== Sus scrofa LOC100153094 (glutathione transferase) [F1RL37] ==

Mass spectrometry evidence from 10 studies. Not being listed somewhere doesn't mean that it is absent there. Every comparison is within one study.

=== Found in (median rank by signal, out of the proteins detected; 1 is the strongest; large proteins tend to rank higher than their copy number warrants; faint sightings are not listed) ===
- liver | #880 of 3700 (2 studies, 870 to 900)
- caudate nucleus | #2200 of 5100 (1 study)
- cerebral cortex | #2300 of 4600 (1 study)
- pituitary gland | #3000 of 6400 (1 study)
- heart left ventricle | #2300 of 3500 (1 study)
- lung | #3900 of 6100 (1 study)

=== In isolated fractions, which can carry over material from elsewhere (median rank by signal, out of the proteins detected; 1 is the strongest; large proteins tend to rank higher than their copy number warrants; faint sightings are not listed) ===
- seminal plasma, extracellular vesicles | #170 of 1700 (3 studies, 160 to 320)
- liver, cytosol | #200 of 1300 (1 study)